Dnajc24 DnaJ homolog subfamily C member 24 in Mus musculus

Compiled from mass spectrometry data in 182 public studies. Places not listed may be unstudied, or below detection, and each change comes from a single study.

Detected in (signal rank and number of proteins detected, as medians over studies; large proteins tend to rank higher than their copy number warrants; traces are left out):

- hepatocytes [#1300 of 3600 (2 studies, 390 to 2100)]
- heart left ventricle [#1500 of 4200 (1 study)]
- mast cells [#1900 of 6600 (1 study)]
- immortalized macrophages [#1800 of 4900 (1 study)]
- neocortex [#1900 of 5100 (1 study)]
- retinal progenitor cells [#2000 of 4700 (1 study)]
- gonadal adipose tissue [#2300 of 6400 (1 study)]
- pancreatic cancer cells [#2400 of 7100 (1 study)]
- spermatocytes [#2500 of 7000 (1 study)]
- skin fibroblasts [#2300 of 5400 (1 study)]
- spinal cord stem cell cultures [#2800 of 7700 (1 study)]
- pluripotent stem cells [#2700 of 7000 (1 study)]
- astrocytes [#2600 of 6200 (1 study)]
- subcutaneous white adipose tissue [#2500 of 5900 (2 studies)]
- retina [#2600 of 6300 (2 studies, 2300 to 3000)]
- reticulocytes [#1700 of 2500 (1 study)]
- cortical astrocytes [#2800 of 6500 (1 study)]
- lens [#1900 of 3100 (2 studies, 1900 to 2000)]
- round spermatids [#2800 of 6100 (2 studies, 2300 to 3300)]
- spermatogonia [#3000 of 7300 (1 study)]
- testis [#3300 of 8500 (4 studies, 3000 to 3600)]
- immortalized bone marrow-derived macrophages [#2200 of 3900 (4 studies, 1900 to 4300)]
- Hoxb8 progenitor cells [#2600 of 4800 (1 study)]
- Hepa 1-6 cells [#2900 of 6100 (2 studies, 2200 to 3700)]
- small cell lung cancer cells [#2800 of 5700 (1 study)]
- right atrium [#2800 of 5500 (1 study)]
- microglia [#3000 of 6100 (6 studies, 2700 to 3800)]
- embryonic fibroblasts [#3200 of 6900 (8 studies, middle half 2800 to 3700)]
- intestine [#3500 of 7800 (2 studies, 2700 to 4200)]
- BV-2 cells [#3300 of 7100 (2 studies, 3100 to 3500)]
- embryo head [#3400 of 7400 (1 study)]
- sciatic nerve [#3300 of 6700 (4 studies, 2800 to 4500)]
- embryonic stem cells [#2900 of 5200 (15 studies, middle half 2500 to 3100)]
- peritoneal macrophages [#3300 of 6800 (1 study)]
- embryonic cerebral cortex [#3200 of 6200 (2 studies)]
- heart [#3000 of 5400 (8 studies, middle half 2600 to 3700)]
- pancreatic epithelial cells [#3000 of 5400 (1 study)]
- MIN6 cells [#3800 of 8300 (1 study)]
- hematopoietic progenitor cells [#3400 of 6600 (1 study)]
- posterior presomitic mesoderm [#3600 of 7400 (1 study)]
- neuroblastoma tumor [#3900 of 8200 (2 studies, 2900 to 4900)]
- preCFU-E bone marrow progenitors [#2900 of 4400 (1 study)]
- ovary [#3800 of 7900 (1 study)]
- neural stem cells [#3400 of 6200 (2 studies, 2400 to 4500)]
- E0771 cells [#3400 of 6000 (1 study)]
- mIMCD3 cells [#3300 of 5400 (1 study)]
- CD8+ T cells [#3700 of 6900 (8 studies, middle half 2900 to 4100)]
- somites [#3900 of 7500 (1 study)]
- cerebral cortex [#3800 of 7100 (4 studies, 3600 to 5000)]
- CD4+ T cells [#3900 of 7200 (4 studies, 2900 to 4100)]
- Ba/F3 cells [#3300 of 5300 (2 studies, 3200 to 3400)]
- anterior presomitic mesoderm [#4000 of 7500 (1 study)]
- T cells [#3800 of 6800 (2 studies, 3600 to 4000)]
- right ventricle [#3300 of 5100 (1 study)]
- pancreatic islets [#4000 of 7200 (2 studies, 3100 to 4900)]
- left atrium [#3500 of 5500 (1 study)]
- liver [#4000 of 7200 (10 studies, middle half 2500 to 5200)]
- N9 microglia [#3800 of 6300 (1 study)]
- large intestine [#4100 of 7300 (1 study)]
- prefrontal cortex [#3400 of 5100 (1 study)]
- bEnd.3 cells [#3500 of 5300 (2 studies, 3400 to 3600)]
- spleen [#4400 of 8300 (5 studies, 3500 to 6100)]
- colon [#4500 of 8800 (3 studies, 2600 to 5100)]
- NIH-3T3 cells [#4000 of 6800 (3 studies, 2500 to 4000)]
- thymus [#4300 of 7900 (2 studies, 4200 to 4400)]
- gonadal white adipocytes [#4300 of 7600 (1 study)]
- lung fibroblasts [#4100 of 7100 (1 study)]
- primary myoblasts [#3800 of 6000 (1 study)]
- hippocampal neurons [#4200 of 7300 (2 studies, 2900 to 5500)]
- brown adipose tissue [#3700 of 5700 (2 studies, 3200 to 4200)]
- head [#3800 of 5800 (1 study)]
- B16-F10 cells [#4300 of 7400 (1 study)]
- forebrain [#4400 of 7600 (1 study)]
- lung [#4200 of 7000 (7 studies, 2500 to 5100)]
- hippocampus [#4300 of 7300 (3 studies, 3200 to 5400)]
- C2C12 cells [#4300 of 7200 (1 study)]
- spinal cord neural stem cells [#3700 of 5400 (1 study)]
- thalamus [#4700 of 8800 (1 study)]
- skeletal muscle [#4400 of 7500 (2 studies, 3100 to 5700)]
- bone marrow [#4400 of 7600 (2 studies, 3800 to 5100)]
- brain [#4500 of 7600 (9 studies, middle half 4000 to 5000)]
- embryo [#3900 of 5700 (1 study)]
- cortex [#4200 of 6700 (1 study)]
- fibroblasts [#4600 of 7900 (1 study)]
- glomeruli [#5200 of 9700 (1 study)]
- splenic red pulp macrophages [#4200 of 6400 (1 study)]
- epididymal white adipose tissue [#4400 of 6700 (2 studies, 4000 to 4800)]
- cytotoxic T cells [#4400 of 6800 (3 studies, 3600 to 4400)]
- bone marrow-derived macrophages [#4600 of 7200 (2 studies, 4000 to 5200)]
- MutuDC cells [#4300 of 6400 (1 study)]
- stomach [#4800 of 7700 (2 studies, 4700 to 4800)]
- Th2 cells [#4600 of 7100 (1 study)]
- NSC-34 cells [#4400 of 6300 (1 study)]
- subcutaneous adipose tissue [#5200 of 8700 (1 study)]
- IMG microglial cells [#5000 of 8100 (1 study)]
- kidney [#4800 of 7500 (4 studies, 3100 to 6000)]
- visceral adipose tissue [#5300 of 8700 (1 study)]
- blood progenitor cells [#5200 of 8300 (1 study)]
- lymph node T cells [#4800 of 7000 (1 study)]
- hepatoma cells [#5900 of 8600 (1 study)]

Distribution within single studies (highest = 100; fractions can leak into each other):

- gonadal adipose tissue 100, subcutaneous white adipose tissue 97, heart 95, liver 92, down to stomach 35
- sciatic nerve 100, dorsal spinal cord 88, paw skin 42, dorsal root ganglion 27
- fractions of neural stem cells: cytosol 100, whole 40, nucleus 6

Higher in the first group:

- activated vs naive — primary B cells from mouse lymph nodes — 5.9x (n=3)
- anti-CD40 + IL-4 (40 h) vs naive — B cells purified from lymph nodes of adult C57BL/6 mice — 1.9x (n=3)
- anti-IgM (40 h) vs naive — B cells purified from lymph nodes of adult C57BL/6 mice — 3.5x (n=3)
- anti-IgM + anti-CD40 (40 h) vs naive — B cells purified from lymph nodes of adult C57BL/6 mice — 3.5x (n=3)
- anti-IgM + anti-CD40 + IL-4 (40 h) vs naive — B cells purified from lymph nodes of adult C57BL/6 mice — 3.7x (n=3)
- anti-IgM + IL-4 (40 h) vs naive — B cells purified from lymph nodes of adult C57BL/6 mice — 2.9x (n=3)
- serum/LIF steady state vs 2iL ground state — mouse E14Tg2a embryonic stem cells — 1.7x (n=3)
- Elp3 knockout vs control, both with 50 nM rapamycin — mouse EPP2 pancreatic cancer cells with doxycycline-induced Cas9 — 1.8x (n=5)
- 50 nM rapamycin (40 h) vs DMSO in Elp3 knockout cells — mouse EPP2 pancreatic cancer cells with doxycycline-induced Cas9 — 1.7x (n=5)
- 120 h vs 0 h — mouse embryonic stem cell-derived gastruloids — 1.6x (n=3)
- 48 h vs 0 h — mouse embryonic stem cell-derived gastruloids — 1.8x (n=3)
- 72 h vs 0 h — mouse embryonic stem cell-derived gastruloids — 2.8x (n=3)
- 96 h vs 0 h — mouse embryonic stem cell-derived gastruloids — 1.6x (n=3)
- wild-type Citrobacter rodentium infection vs uninfected — intestinal epithelial cells isolated from the colon of mice — 1.3x (n=2)
- high-fat diet vs control diet — visceral white adipose tissue of adult male C57BL/6 mice — 1.6x (n=6)

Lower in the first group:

- Compound 27 Elovl1 inhibitor (5 days) vs vehicle — cytoplasmic fraction of bone marrow cells from INR leukemic mice co-cultured with bone marrow endothelial cells — 1.5x (n=3)
- wild-type C. rodentium-attached cells (6 dpi) vs uninfected — EpCAM+ colonic epithelial cells sorted from distal colon of C57BL/6 mice — 1.5x (n=3)
- CRM12 C. rodentium-attached cells (6 dpi) vs uninfected — EpCAM+ colonic epithelial cells sorted from distal colon of C57BL/6 mice — 1.4x (n=3)
- C. rodentium-attached vs non-attached cells, wild-type infection at 6 dpi — EpCAM+ colonic epithelial cells sorted from distal colon of C57BL/6 mice — 1.7x (n=3)
- C. rodentium-attached vs non-attached cells, CRM12 infection at 6 dpi — EpCAM+ colonic epithelial cells sorted from distal colon of C57BL/6 mice — 1.7x (n=3)
- epiblast-like cells (48 h differentiation) vs naive embryonic stem cells, both wild type — epiblast-like cells differentiated for 48 h from mouse J1 embryonic stem cells vs naive mouse J1 embryonic stem cells cultured in 2i/LIF — 1.7x (n=3)
- heterozygous Chchd10 mutant knock-in vs wild type — heart tissue of mice — 1.5x (n=4)
- day 4 neutrophils vs day 0 progenitors, control cells — neutrophils differentiated from mouse Hoxb8 cells for 4 days vs mouse Hoxb8 cell-derived progenitors, before differentiation — quantified only in d0 control (n=3)
- Pam3CSK4 priming then transfected Kdo2-lipid A vs untreated — immortalized bone-marrow-derived macrophages from mice — 2.2x (n=3)
- Pam3CSK4 priming then transfected lipid IVa vs untreated — immortalized bone-marrow-derived macrophages from mice — 3.9x (n=3)
- AML1-ETO-driven vs MLL-AF9-driven leukemia — leukemia stem cell-enriched GFP+Kit+ bone marrow cells from mice transplanted with LSK cells transduced with an oncogene — 5.7x (n=4)
- LPS (100 ng/ml, 24 h) vs untrained — macrophages differentiated in culture from mouse Hoxb8 progenitors with M-CSF — 1.8x (n=4)
- poly(I:C) (10 µg/ml, 24 h) vs untrained — macrophages differentiated in culture from mouse Hoxb8 progenitors with M-CSF — 1.6x (n=4)
- E15.5 vs E14 — neocortex lysate of CD-1 mice — 1.5x (n=3)
- postnatal day 5 vs day 2 — oocytes isolated from mouse ovaries — 4.3x (n=6)
- 24 h 2D culture of primary hepatocytes vs whole liver — primary hepatocytes isolated from liver of adult male C57BL/6NTac mice and 2D-cultured vs liver of adult male C57BL/6NTac mice — 2.7x (n=8)
- Pkp2 conditional knockout vs control — right ventricle of mice — 1.3x (n=5)

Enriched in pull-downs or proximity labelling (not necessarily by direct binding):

- astrocyte TurboID endfoot pull-down vs tdTomato control pull-down, both PBS-injected — streptavidin pull-downs of biotinylated proteins from isolated cortical blood vessels of adult mice with astrocyte-specific AAV expression — quantified only in TurboID PBS (n=3)

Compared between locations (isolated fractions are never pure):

- dorsal spinal cord vs dorsal root ganglia — Mus musculus — 3.3x higher (n=6)
- kidney vs brain — Mus musculus — 1.7x lower (n=2)
- kidney vs liver, ZT7 — Mus musculus nuclear extract — 2.1x higher (n=3)
- lung vs liver, ZT7 — Mus musculus nuclear extract — 3.1x higher (n=3)
- nucleus vs whole cell input — mouse neural stem cells — 6.1x lower (n=4)
- nucleus vs cytosol — mouse neural stem cells — 14x lower (n=4)

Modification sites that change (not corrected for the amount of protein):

- S139 phosphorylation (Q91ZF0): TNF vs untreated, both insulin-stimulated — mouse 3T3-L1 adipocytes differentiated in culture — 1.8x higher (n=4)